**Protein composition of human amniotic fluid at about 20 weeks of gestation (rows 1–341 of 1366)**

Amniotic fluid was taken by amniocentesis at around 20 weeks of pregnancy, mostly during routine genetic testing of pregnancies that proved normal at birth. Amniotic fluid bathes the fetus and collects fetal urine, lung fluid and secretions, as well as proteins that cross from maternal plasma and the fetal membranes. Albumin was removed by affinity depletion before digestion, and the peptides were quantified with isobaric tags.

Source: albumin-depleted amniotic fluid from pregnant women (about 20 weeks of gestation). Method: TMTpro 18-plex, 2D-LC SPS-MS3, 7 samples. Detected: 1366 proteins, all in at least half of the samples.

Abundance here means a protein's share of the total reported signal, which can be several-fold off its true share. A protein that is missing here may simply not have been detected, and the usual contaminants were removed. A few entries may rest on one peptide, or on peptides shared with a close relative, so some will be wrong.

TF: 16%; SERPINA1: 11%; IGFBP1: 7.8%; GC: 5.3%; APOA1: 4.1%; FN1: 3.1%; AHSG: 2.1%; IGHG1: 2%; C3: 2%; ORM1: 1.9%; LUM: 1.8%; IGKC: 1.6%; CP: 1.3%.
KNG1: 1.2%; SERPINA3: 1.2%; IGHG2: 1.2%; HPX: 1.1%; AMBP: 1%; COL1A1: 0.85%; AFP: 0.78%; SERPINC1: 0.73%; PLG: 0.69%; GSN: 0.6%; ORM2: 0.6%; SERPING1: 0.59%; ALB: 0.59%.
COL3A1: 0.56%; CFB: 0.53%; IGHG4: 0.52%; TGFBI: 0.51%; A1BG: 0.46%; AGT: 0.45%; APOA2: 0.42%; AZGP1: 0.38%; IGHA1: 0.38%; FCGBP: 0.37%; IGLC2: 0.37%; COL5A1: 0.36%; SPARC: 0.35%.
IGLL5: 0.35%; ITIH4: 0.34%; PRG2: 0.32%; APOH: 0.31%; FGA: 0.3%; APOA4: 0.3%; AFM: 0.28%; CFH: 0.27%; COL6A3: 0.26%; RBP4: 0.26%; B2M: 0.25%; SERPINF2: 0.23%; C2: 0.23%.
C5: 0.22%; SERPINF1: 0.22%; FBLN1: 0.22%; SERPINA7: 0.22%; C9: 0.21%; PTGDS: 0.2%; HSPG2: 0.2%; PAEP: 0.19%; VTN: 0.18%; THBS1: 0.18%; ITIH2: 0.18%; SERPIND1: 0.18%; HRG: 0.17%.
FGG: 0.17%; SERPINE2: 0.16%; CLU: 0.16%; FLT1: 0.16%; CFI: 0.16%; IVL: 0.16%; COL1A2: 0.16%; POSTN: 0.15%; CST3: 0.15%; SPP1: 0.15%; ITIH1: 0.15%; MUC5AC: 0.15%; EFEMP1: 0.15%.
IGLL1: 0.14%; IGFBP7: 0.14%; IGHV5-51: 0.12%; MSLN: 0.12%; F2: 0.12%; TNXB: 0.12%; IGFBP4: 0.12%; IGHV3-7: 0.12%; C7: 0.12%; ANPEP: 0.12%; ECM1: 0.12%; IGLV3-10: 0.11%; A2M: 0.11%.
FGB: 0.11%; MUC5B: 0.11%; DCN: 0.11%; COL12A1: 0.11%; TTR: 0.1%; DLK1: 0.1%; CALR: 0.1%; CDH11: 0.1%; PRL: 0.1%; IGHG3: 0.1%; APOD: 0.099%; FSTL3: 0.096%; CLCA1: 0.095%.
IGFBP3: 0.094%; IGKV3-20: 0.092%; LTBP1: 0.092%; LGALS3BP: 0.091%; C6: 0.089%; IGFBP2: 0.087%; SERPINA6: 0.085%; FSTL1: 0.083%; SOD1: 0.082%; HABP2: 0.082%; MMP2: 0.082%; CDH1: 0.081%; COL6A1: 0.081%.
FBN1: 0.08%; C8B: 0.079%; LRG1: 0.075%; KLKB1: 0.074%; AOC1: 0.074%; IGHV1-69: 0.074%; F12: 0.071%; A2ML1: 0.071%; PROS1: 0.071%; AHNAK: 0.069%; FAM3C: 0.069%; SPINK5: 0.068%; LAMB1: 0.068%.
QSOX1: 0.067%; LMAN2: 0.066%; CFD: 0.063%; LAMA2: 0.062%; LAMA3: 0.062%; LAMC1: 0.06%; FBLN2: 0.06%; PGK1: 0.059%; IGHV3-9: 0.058%; SI: 0.057%; NID1: 0.057%; ACTB: 0.057%; DMBT1: 0.056%.
IGFBP5: 0.056%; TNC: 0.056%; CD163: 0.056%; CD109: 0.056%; SHBG: 0.056%; FETUB: 0.055%; WFDC2: 0.055%; IL1RL1: 0.054%; COLEC12: 0.054%; CST6: 0.054%; CD59: 0.053%; OGN: 0.053%; APOB: 0.053%.
CD14: 0.052%; IGLV3-9: 0.051%; C8A: 0.051%; MEP1A: 0.05%; CLSTN1: 0.049%; PCOLCE: 0.049%; S100A6: 0.049%; P4HB: 0.049%; VCAM1: 0.048%; NPC2: 0.047%; cytokeratin 8 (version 1) (CONT_073): 0.046%; ATRN: 0.046%; TIMP1: 0.045%.
SERPINA4: 0.045%; PAPPA2: 0.045%; HSPA5: 0.045%; DAG1: 0.044%; CLEC3B: 0.044%; NOTUM: 0.044%; IGKV4-1: 0.043%; PIGR: 0.042%; TXN: 0.042%; IGHV6-1: 0.042%; CPM: 0.042%; GM2A: 0.041%; PGLYRP2: 0.04%.
ABI3BP: 0.04%; SPARCL1: 0.04%; PI15: 0.04%; SFTPB: 0.039%; BTD: 0.039%; VCAN: 0.039%; EMILIN2: 0.039%; SCGB3A1: 0.039%; PON1: 0.038%; HBA1: 0.038%; VCL: 0.037%; UBB: 0.037%; PLTP: 0.037%.
MUC16: 0.037%; CD55: 0.037%; COL5A2: 0.037%; TAGLN: 0.036%; FLNA: 0.036%; IL1R2: 0.036%; C1R: 0.036%; CDH13: 0.036%; CNDP1: 0.035%; CFHR1: 0.035%; IGFBP6: 0.035%; LYVE1: 0.034%; CFHR2: 0.033%.
SPINT1: 0.033%; FMOD: 0.033%; F13B: 0.033%; ADAMTS1: 0.033%; PI16: 0.033%; VIM: 0.033%; ACTN4: 0.032%; PPL: 0.032%; COMP: 0.032%; ISM2: 0.031%; ANXA2: 0.031%; DPP4: 0.031%; C1S: 0.031%.
ANXA1: 0.031%; ENPP2: 0.031%; CCN3: 0.031%; LDHB: 0.031%; PFN1: 0.031%; DSG2: 0.03%; YWHAZ: 0.03%; CSTB: 0.03%; SERPINE1: 0.03%; CPB2: 0.03%; NID2: 0.029%; YWHAE: 0.029%; LCP1: 0.029%.
RNASE1: 0.029%; APOE: 0.028%; COL15A1: 0.028%; CHRDL1: 0.028%; IL1RAP: 0.028%; HBB: 0.028%; ITIH3: 0.027%; GOLM1: 0.027%; NUCB1: 0.027%; FLNB: 0.026%; MATN2: 0.026%; MAN1A1: 0.026%; COTL1: 0.025%.
FABP5: 0.025%; RCN1: 0.025%; SERPINA5: 0.025%; S100A9: 0.025%; CTSB: 0.025%; TALDO1: 0.025%; ENO1: 0.025%; PZP: 0.024%; C4B: 0.024%; LDHA: 0.024%; COL14A1: 0.024%; C8G: 0.024%; COL4A2: 0.023%.
BPIFB1: 0.023%; HBG1: 0.023%; C1RL: 0.022%; HSPA8: 0.022%; CRISP3: 0.022%; DKK3: 0.022%; APP: 0.022%; MST1: 0.022%; LGALS1: 0.022%; SELENOP: 0.022%; CALU: 0.022%; HP: 0.022%; TGFBR3: 0.022%.
LMNA: 0.021%; IGHV4-28: 0.021%; CD248: 0.021%; PRDX1: 0.02%; IGFALS: 0.02%; PSAP: 0.02%; TPI1: 0.02%; GGH: 0.02%; PLS3: 0.02%; LYZ: 0.02%; HSPB1: 0.02%; S100A8: 0.02%; IGHV3OR16-12: 0.02%.
CDH5: 0.02%; CPA1: 0.02%; TWSG1: 0.019%; TIMP2: 0.019%; AGRN: 0.019%; FBN2: 0.019%; IGLV7-46: 0.019%; KRT7: 0.018%; EZR: 0.018%; PRKCSH: 0.018%; HSP90B1: 0.018%; VASN: 0.018%; COL8A1: 0.018%.
LCN2: 0.018%; MYH9: 0.018%; CSPG4: 0.017%; NECTIN2: 0.017%; SULF2: 0.017%; F10: 0.017%; PAM: 0.017%; IGKV1-27: 0.017%; SOD3: 0.017%; IGKV3-11: 0.017%; DSC2: 0.017%; ALDOA: 0.017%; PKM: 0.017%.
PROCR: 0.017%; SERPINB2: 0.016%; COL6A2: 0.016%; PLEC: 0.015%; BPIFA1: 0.015%; CDH15: 0.015%; SPON1: 0.015%; DSP: 0.015%; IGHV3-74: 0.015%; GSTP1: 0.014%; HSP90AA1: 0.014%; SDF4: 0.014%; LAMB2: 0.014%.
GALNT2: 0.014%; IGHA2: 0.014%; CRNN: 0.014%; CD44: 0.014%; ACE: 0.014%; IGHM: 0.014%; TGM2: 0.014%; F9: 0.014%; GAPDH: 0.014%; IGF2: 0.014%; ADAM12: 0.013%; SFN: 0.013%; LBP: 0.013%.
PVR: 0.013%; CPN2: 0.013%; OLFML3: 0.013%.

The most abundant proteins are plasma carriers and protease inhibitors such as serotransferrin, alpha-1-antitrypsin and vitamin D-binding protein. Insulin-like growth factor-binding protein 1, a major product of the decidua, ranks third, and fetal alpha-fetoprotein and the proteoglycan lumican are also prominent. Albumin was depleted, so its rank understates its true amount in the fluid.